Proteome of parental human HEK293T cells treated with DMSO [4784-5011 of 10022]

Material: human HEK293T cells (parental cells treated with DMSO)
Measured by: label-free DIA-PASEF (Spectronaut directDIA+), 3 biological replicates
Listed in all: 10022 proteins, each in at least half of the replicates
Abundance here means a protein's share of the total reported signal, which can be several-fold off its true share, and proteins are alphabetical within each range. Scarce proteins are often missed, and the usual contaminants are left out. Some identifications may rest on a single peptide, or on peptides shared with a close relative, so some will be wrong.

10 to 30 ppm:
ABCC5
ABHD12
ACTR5
ADAT3
AKAP13
ALG11
ALG13
ALG3
ALKBH6
ANP32D
ARHGAP28
ARHGAP8
ARHGEF18
ARID3A
AS3MT
ASB6
ATF1
AVEN
AZI2
B4GALT6
BAG4
BCHE
BLOC1S4
BORCS5
BRD1
BUD13
C5orf24
CARMIL1
CARS2
CCNC
CD276
CD59
CEACAM16
CEP290
CEP85
CFAP36
CHCHD6
CHCHD7
CHD2
CLIP2
COMMD1
COMTD1
CORO1A
COX16
CTDNEP1
CUL7
CUX1
CWC25
CYTH2
DCAF5
DCAF6
DCTN3
DDX11
DDX43
DHX34
DNAJC16
DNASE2
DPH7
DTWD2
DYNC2LI1
EAPP
EEF1AKMT4
ELF2
ELP5
ELP6
EMC9
ENSEMBL:ENSBTAP00000037665 taurus) similar to Pregnancy zone protein, partial
EPHA5
ETNK1
FARP1
FBXL19
FCHO2
FHL3
GATA6
GATC
GDAP2
GEMIN8
GET1
GFM2
GOLGA4
GOLGA5
GPN3
GRPEL2
GTF2E1
GTPBP6
HELZ
HMGN4
HSPA13
HYCC1
IAH1
INPP4A
INPP5K
INTS12
KANSL3
KCTD10
KDSR
KMT2A
LIN54
LIX1L
LRP1
LRSAM1
MAP9
MARK1
MCCC1
MECR
MEF2D
METTL26
METTL9
MIA2
MRPL57
MRS2
MRTFB
MT-ND5
MT-ND6
MTFR1L
MVK
NAGLU
NBAS
NCEH1
NCOA2
NDUFB7
NF2
NFKB1
NFRKB
NMT2
NOL8
NRBF2
NUDT4
OPA3
PAK1IP1
PATZ1
PCCA
PCGF1
PCTP
PDIA5
PEX1
PFDN1
PFDN6
PHF2
PIGG
PIGO
PIK3R1
PIK3R2
PIP4K2A
PJA1
PLIN2
PLPP6
POU3F3
PPP1R11
PPP4R3B
PPP6R2
PRR14L
PTER
PTOV1
PTPRS
PTTG1
RAB3A
RABEP2
RAD1
RALBP1
RALGAPA1
RANBP6
RBM4B
RDH10
RELCH
RETSAT
RPL36AL
RSL24D1
RSRC1
SDR39U1
SEPTIN10
SEPTIN3
SERPINB1
SH3BGRL2
SIPA1L2
SIRT2
SLC12A4
SLC25A15
SLC25A32
SLC27A2
SLC4A2
SLC7A2
SMAD5
SMDT1
SMIM12
SRXN1
STAG1
STX10
SUSD5
SYNRG
TATDN3
TBC1D20
TBP
TBX3
TENT4B
THAP5
TM2D3
TMEM258
TMEM87A
TMT1B
TOM1L2
TPCN1
TRAF2
TRAF6
TRAPPC11
TRIM4
TRMT11
TSEN15
TTI2
TUBA4A
TXNDC15
UBAP1
UBL7
UBN2
UBP1
ULK3
USP36
VRK2
WDR13
WDR35
WDR89
WDSUB1
WDTC1
YOD1
YPEL5
ZFC3H1
ZFHX3
ZFYVE19